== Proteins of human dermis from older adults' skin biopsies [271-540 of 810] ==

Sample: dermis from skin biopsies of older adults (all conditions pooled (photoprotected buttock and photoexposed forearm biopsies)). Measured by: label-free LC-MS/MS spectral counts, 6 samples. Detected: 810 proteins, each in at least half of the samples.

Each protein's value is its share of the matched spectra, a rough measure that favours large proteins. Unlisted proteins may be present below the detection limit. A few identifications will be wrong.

Rank	Symbol	Protein	Amount (%)
271	KTN1	Kinectin	0.058
272	LCP1	Plastin-2	0.058
273	CD55	Complement decay-accelerating factor	0.058
274	BLVRB	Flavin reductase (NADPH)	0.058
275	VAT1	Synaptic vesicle membrane protein VAT-1 homolog	0.058
276	CFD	Complement factor D	0.058
277	ST13P5	Putative protein FAM10A5	0.057
278	ALDH9A1	4-trimethylaminobutyraldehyde dehydrogenase	0.057
279	LAMB3	Laminin subunit beta-3	0.056
280	DDX17	Probable ATP-dependent RNA helicase DDX17	0.056
281	PARK7	Parkinson disease protein 7	0.056
282	CSTB	Cystatin-B	0.055
283	RPSA2	Small ribosomal subunit protein uS2B	0.055
284	PML	Protein PML	0.055
285	RACK1	Small ribosomal subunit protein RACK1	0.055
286	CCT7	T-complex protein 1 subunit eta	0.055
287	TXNDC5	Thioredoxin domain-containing protein 5	0.054
288	TCP1	T-complex protein 1 subunit alpha	0.054
289	CAPZB	F-actin-capping protein subunit beta	0.054
290	TKT	Transketolase	0.054
291	APOD	Apolipoprotein D	0.053
292	FABP5	Fatty acid-binding protein 5	0.053
293	PSMA7	Proteasome subunit alpha type-7	0.053
294	CCT8	T-complex protein 1 subunit theta	0.053
295	CALR	Calreticulin	0.053
296	PCBP1	Poly(rC)-binding protein 1	0.053
297	ATP1A1	Sodium/potassium-transporting ATPase subunit alpha-1	0.053
298	PGAM1	Phosphoglycerate mutase 1	0.052
299	DDAH2	Putative hydrolase DDAH2	0.052
300	RAB1A	Ras-related protein Rab-1A	0.052
301	GRB2	Growth factor receptor-bound protein 2	0.052
302	PA2G4	Proliferation-associated protein 2G4	0.051
303	COX5B	Cytochrome c oxidase subunit 5B, mitochondrial	0.051
304	ACSL1	Long-chain-fatty-acid--CoA ligase 1	0.051
305	COL5A2	Collagen alpha-2(V) chain	0.051
306	LPP	Lipoma-preferred partner	0.051
307	SAMHD1	Deoxynucleoside triphosphate triphosphohydrolase SAMHD1	0.051
308	TUBB	Tubulin beta chain	0.051
309	LRG1	Leucine-rich alpha-2-glycoprotein	0.05
310	PSMA5	Proteasome subunit alpha type-5	0.05
311	WDR1	WD repeat-containing protein 1	0.05
312	CTSD	Cathepsin D	0.05
313	ATP5PF	ATP synthase peripheral stalk subunit F6, mitochondrial	0.05
314	MACROH2A1	Core histone macro-H2A.1	0.05
315	PDCD6IP	Programmed cell death 6-interacting protein	0.049
316	PYGB	Glycogen phosphorylase, brain form	0.048
317	FSCN1	Fascin	0.048
318	RRBP1	Ribosome-binding protein 1	0.048
319	PCOLCE	Procollagen C-endopeptidase enhancer 1	0.048
320	CCT3	T-complex protein 1 subunit gamma	0.048
321	PRDX3	Thioredoxin-dependent peroxide reductase, mitochondrial	0.048
322	B2M	Beta-2-microglobulin	0.047
323	ANXA11	Annexin A11	0.047
324	HNRNPA2B1	Heterogeneous nuclear ribonucleoproteins A2/B1	0.047
325	YWHAQ	14-3-3 protein theta	0.047
326	CALML5	Calmodulin-like protein 5	0.046
327	BANF1	Barrier-to-autointegration factor	0.046
328	CYCS	Cytochrome c	0.046
329	CTSG	Cathepsin G	0.046
330	ARHGDIA	Rho GDP-dissociation inhibitor 1	0.046
331	MFAP4	Microfibril-associated glycoprotein 4	0.046
332	AHNAK2	Protein AHNAK2	0.046
333	PHB1	Prohibitin 1	0.045
334	HNRNPU	Heterogeneous nuclear ribonucleoprotein U	0.045
335	H1-4	Histone H1.4	0.044
336	COX5A	Cytochrome c oxidase subunit 5A, mitochondrial	0.044
337	ATP5PO	ATP synthase peripheral stalk subunit OSCP, mitochondrial	0.044
338	RPS2	Small ribosomal subunit protein uS5	0.044
339	PHGDH	D-3-phosphoglycerate dehydrogenase	0.044
340	RPS3	Small ribosomal subunit protein uS3	0.043
341	EPPK1	Epiplakin	0.043
342	GANAB	Neutral alpha-glucosidase AB	0.043
343	TTR	Transthyretin	0.043
344	CAVIN3	Caveolae-associated protein 3	0.043
345	XRCC5	X-ray repair cross-complementing protein 5	0.043
346	ACADVL	Very long-chain specific acyl-CoA dehydrogenase, mitochondrial	0.042
347	ATP5PD	ATP synthase peripheral stalk subunit d, mitochondrial	0.042
348	KIF5B	Kinesin-1 heavy chain	0.042
349	EMILIN2	EMILIN-2	0.042
350	C9	Complement component C9	0.042
351	AZGP1	Zinc-alpha-2-glycoprotein	0.042
352	TXN	Thioredoxin	0.041
353	VWA1	von Willebrand factor A domain-containing protein 1	0.041
354	TINAGL1	Tubulointerstitial nephritis antigen-like	0.041
355	ARPC1B	Actin-related protein 2/3 complex subunit 1B	0.04
356	CLTA	Clathrin light chain A	0.04
357	PPA1	Inorganic pyrophosphatase	0.04
358	PHB2	Prohibitin-2	0.04
359	HNRNPH1	Heterogeneous nuclear ribonucleoprotein H	0.04
360	PDHB	Pyruvate dehydrogenase E1 component subunit beta, mitochondrial	0.039
361	IGKV3D-20	Immunoglobulin kappa variable 3D-20	0.039
362	RAP1B	Ras-related protein Rap-1b	0.039
363	NME1	Nucleoside diphosphate kinase A	0.039
364	CCT5	T-complex protein 1 subunit epsilon	0.039
365	CLTB	Clathrin light chain B	0.038
366	IGHG3	Immunoglobulin heavy constant gamma 3	0.038
367	EIF4A1	Eukaryotic initiation factor 4A-I	0.038
368	GNAI2	Guanine nucleotide-binding protein G(i) subunit alpha-2	0.037
369	EEF1D	Elongation factor 1-delta	0.037
370	EFEMP1	EGF-containing fibulin-like extracellular matrix protein 1	0.037
371	IDH1	Isocitrate dehydrogenase [NADP] cytoplasmic	0.037
372	HSPB6	Heat shock protein beta-6	0.037
373	CTSB	Cathepsin B	0.037
374	CXCL14	C-X-C motif chemokine 14	0.037
375	ITIH3	Inter-alpha-trypsin inhibitor heavy chain H3	0.036
376	UQCRC1	Cytochrome b-c1 complex subunit 1, mitochondrial	0.036
377	FUBP1	Far upstream element-binding protein 1	0.036
378	TMOD3	Tropomodulin-3	0.036
379	C1QB	Complement C1q subcomponent subunit B	0.035
380	CBR1	Carbonyl reductase [NADPH] 1	0.035
381	VPS29	Vacuolar protein sorting-associated protein 29	0.035
382	ACTR3	Actin-related protein 3	0.035
383	PRPH	Peripherin	0.035
384	LAMB1	Laminin subunit beta-1	0.035
385	ITGB1	Integrin beta-1	0.035
386	PRDX6	Peroxiredoxin-6	0.035
387	RPS27A	Ubiquitin-ribosomal protein eS31 fusion protein	0.035
388	ITGA6	Integrin alpha-6	0.034
389	CD44	CD44 antigen	0.034
390	FABP4	Fatty acid-binding protein, adipocyte	0.034
391	ILK	Scaffold protein ILK	0.034
392	RPS11	Small ribosomal subunit protein uS17	0.034
393	PRDX5	Peroxiredoxin-5, mitochondrial	0.034
394	TUBA4A	Tubulin alpha-4A chain	0.034
395	PSMC3	26S proteasome regulatory subunit 6A	0.034
396	HNRNPCL1	Heterogeneous nuclear ribonucleoprotein C-like 1	0.033
397	KCTD12	BTB/POZ domain-containing protein KCTD12	0.033
398	IDH2	Isocitrate dehydrogenase [NADP], mitochondrial	0.033
399	IMMT	MICOS complex subunit MIC60	0.033
400	S100A14	Protein S100-A14	0.032
401	RTCB	RNA-splicing ligase RtcB homolog	0.032
402	EZR	Ezrin	0.032
403	SELENBP1	Methanethiol oxidase	0.032
404	CCT2	T-complex protein 1 subunit beta	0.031
405	MIF	Macrophage migration inhibitory factor	0.031
406	NME2P1	Putative nucleoside diphosphate kinase	0.031
407	CYB5R3	NADH-cytochrome b5 reductase 3	0.031
408	RUVBL1	RuvB-like 1	0.031
409	ATP5F1D	ATP synthase F(1) complex subunit delta, mitochondrial	0.03
410	HSPA4	Heat shock 70 kDa protein 4	0.03
411	UGP2	UTP--glucose-1-phosphate uridylyltransferase	0.03
412	HTRA1	Serine protease HTRA1	0.03
413	PGRMC1	Membrane-associated progesterone receptor component 1	0.03
414	AKR1C1	Aldo-keto reductase family 1 member C1	0.03
415	UGDH	UDP-glucose 6-dehydrogenase	0.03
416	CLIC1	Chloride intracellular channel protein 1	0.03
417	COX4I1	Cytochrome c oxidase subunit 4 isoform 1, mitochondrial	0.03
418	FASN	Fatty acid synthase	0.03
419	RAC1	Ras-related C3 botulinum toxin substrate 1	0.029
420	RAB11B	Ras-related protein Rab-11B	0.029
421	C6	Complement component C6	0.029
422	HNRNPR	Heterogeneous nuclear ribonucleoprotein R	0.029
423	CAPN1	Calpain-1 catalytic subunit	0.029
424	SFPQ	Splicing factor, proline- and glutamine-rich	0.029
425	PDIA6	Protein disulfide-isomerase A6	0.029
426	KRT16	Keratin, type I cytoskeletal 16	0.029
427	EEF1B2	Elongation factor 1-beta	0.028
428	GPX3	Glutathione peroxidase 3	0.028
429	ETFB	Electron transfer flavoprotein subunit beta	0.028
430	KRT86	Keratin, type II cuticular Hb6	0.028
431	S100A6	Protein S100-A6	0.028
432	KRT77	Keratin, type II cytoskeletal 1b	0.028
433	JCHAIN	Immunoglobulin J chain	0.028
434	YWHAE	14-3-3 protein epsilon	0.027
435	MAP1B	Microtubule-associated protein 1B	0.027
436	TNKS1BP1	182 kDa tankyrase-1-binding protein	0.027
437	LDHB	L-lactate dehydrogenase B chain	0.027
438	CCT4	T-complex protein 1 subunit delta	0.027
439	C8A	Complement component C8 alpha chain	0.027
440	SRP9	Signal recognition particle 9 kDa protein	0.027
441	KRT79	Keratin, type II cytoskeletal 79	0.027
442	GPI	Glucose-6-phosphate isomerase	0.027
443	NDUFA5	NADH dehydrogenase [ubiquinone] 1 alpha subcomplex subunit 5	0.026
444	CYB5A	Cytochrome b5	0.026
445	DBN1	Drebrin	0.026
446	CAPZA2	F-actin-capping protein subunit alpha-2	0.026
447	LIMS1	LIM and senescent cell antigen-like-containing domain protein 1	0.026
448	DST	Dystonin	0.026
449	EIF5A	Eukaryotic translation initiation factor 5A-1	0.025
450	ERP44	Endoplasmic reticulum resident protein 44	0.025
451	CRABP2	Cellular retinoic acid-binding protein 2	0.025
452	CD36	Platelet glycoprotein 4	0.025
453	RBP4	Retinol-binding protein 4	0.025
454	RPS9	Small ribosomal subunit protein uS4	0.024
455	PIP	Prolactin-inducible protein	0.024
456	MTHFD1	C-1-tetrahydrofolate synthase, cytoplasmic	0.024
457	NDUFS1	NADH-ubiquinone oxidoreductase 75 kDa subunit, mitochondrial	0.024
458	CD34	Hematopoietic progenitor cell antigen CD34	0.024
459	CKMT1A	Creatine kinase U-type, mitochondrial	0.024
460	STIP1	Stress-induced-phosphoprotein 1	0.024
461	CD5L	CD5 antigen-like	0.024
462	GGT5	Glutathione hydrolase 5 proenzyme	0.024
463	RPL7A	Large ribosomal subunit protein eL8	0.024
464	BCAM	Basal cell adhesion molecule	0.024
465	IGHG4	Immunoglobulin heavy constant gamma 4	0.024
466	GPX1	Glutathione peroxidase 1	0.024
467	APOB	Apolipoprotein B-100	0.023
468	COL6A5	Collagen alpha-5(VI) chain	0.023
469	CDH13	Cadherin-13	0.023
470	FKBP9	Peptidyl-prolyl cis-trans isomerase FKBP9	0.023
471	DECR1	2,4-dienoyl-CoA reductase [(3E)-enoyl-CoA-producing], mitochondrial	0.023
472	RUVBL2	RuvB-like 2	0.023
473	PDIA4	Protein disulfide-isomerase A4	0.023
474	UQCRH	Cytochrome b-c1 complex subunit 6, mitochondrial	0.023
475	ATP5F1C	ATP synthase F(1) complex subunit gamma, mitochondrial	0.023
476	DSTN	Destrin	0.023
477	RPL30	Large ribosomal subunit protein eL30	0.023
478	KRT6B	Keratin, type II cytoskeletal 6B	0.023
479	RPL14	Large ribosomal subunit protein eL14	0.023
480	NANS	N-acetylneuraminate-9-phosphate synthase	0.023
481	MYL12A	Myosin regulatory light chain 12A	0.023
482	RPL12	Large ribosomal subunit protein uL11	0.022
483	ANXA4	Annexin A4	0.022
484	PSMC5	26S proteasome regulatory subunit 8	0.022
485	PDHA1	Pyruvate dehydrogenase E1 component subunit alpha, somatic form, mitochondrial	0.022
486	COX6B1	Cytochrome c oxidase subunit 6B1	0.022
487	SNRPD3	Small nuclear ribonucleoprotein Sm D3	0.022
488	CAPN2	Calpain-2 catalytic subunit	0.022
489	ACAA2	3-ketoacyl-CoA thiolase, mitochondrial	0.022
490	ARPC5	Actin-related protein 2/3 complex subunit 5	0.022
491	ECHS1	Enoyl-CoA hydratase, mitochondrial	0.022
492	ADH5	Alcohol dehydrogenase class-3	0.022
493	SEPTIN10	Septin-10	0.022
494	LTBP4	Latent-transforming growth factor beta-binding protein 4	0.022
495	ILF3	Interleukin enhancer-binding factor 3	0.021
496	DLST	Dihydrolipoyllysine-residue succinyltransferase component of 2-oxoglutarate dehydrogenase complex, mitochondrial	0.021
497	RPLP0P6	Putative ribosomal protein uL10-like	0.021
498	NDUFA2	NADH dehydrogenase [ubiquinone] 1 alpha subcomplex subunit 2	0.021
499	DCD	Dermcidin	0.021
500	GRHPR	Glyoxylate reductase/hydroxypyruvate reductase	0.021
501	TPR	Nucleoprotein TPR	0.021
502	COX7A2	Cytochrome c oxidase subunit 7A2, mitochondrial	0.021
503	TLN2	Talin-2	0.021
504	HSPA2	Heat shock-related 70 kDa protein 2	0.021
505	RAB7A	Ras-related protein Rab-7a	0.021
506	S100A11	Protein S100-A11	0.02
507	KHSRP	Far upstream element-binding protein 2	0.02
508	SERPINC1	Antithrombin-III	0.02
509	BDH2	Dehydrogenase/reductase SDR family member 6	0.02
510	SLPI	Antileukoproteinase	0.02
511	C8G	Complement component C8 gamma chain	0.02
512	RAN	GTP-binding nuclear protein Ran	0.02
513	PGRMC2	Membrane-associated progesterone receptor component 2	0.02
514	SARS1	Serine--tRNA ligase, cytoplasmic	0.02
515	SRPX	Sushi repeat-containing protein SRPX	0.02
516	CD163	Scavenger receptor cysteine-rich type 1 protein M130	0.02
517	PPP1CA	Serine/threonine-protein phosphatase PP1-alpha catalytic subunit	0.02
518	TPD52L2	Tumor protein D54	0.02
519	SLC4A1	Band 3 anion transport protein	0.019
520	PLS3	Plastin-3	0.019
521	RPN1	Dolichyl-diphosphooligosaccharide--protein glycosyltransferase subunit 1	0.019
522	CORO1C	Coronin-1C	0.019
523	AOC3	Amine oxidase [copper-containing] 3	0.019
524	RRAS	Ras-related protein R-Ras	0.019
525	USP5	Ubiquitin carboxyl-terminal hydrolase 5	0.019
526	ERP29	Endoplasmic reticulum resident protein 29	0.019
527	MRC2	C-type mannose receptor 2	0.019
528	CPNE3	Copine-3	0.019
529	PGD	6-phosphogluconate dehydrogenase, decarboxylating	0.019
530	MYOF	Myoferlin	0.019
531	WDR87	WD repeat-containing protein 87	0.019
532	APOC1	Apolipoprotein C-I	0.019
533	RPS15A	Small ribosomal subunit protein uS8	0.018
534	CFHR1	Complement factor H-related protein 1	0.018
535	IGKV3D-11	Immunoglobulin kappa variable 3D-11	0.018
536	CTHRC1	Collagen triple helix repeat-containing protein 1	0.018
537	GNB2	Guanine nucleotide-binding protein G(I)/G(S)/G(T) subunit beta-2	0.018
538	CMPK1	UMP-CMP kinase	0.018
539	DYNLL1	Dynein light chain 1, cytoplasmic	0.018
540	PRKAR2A	cAMP-dependent protein kinase type II-alpha regulatory subunit	0.018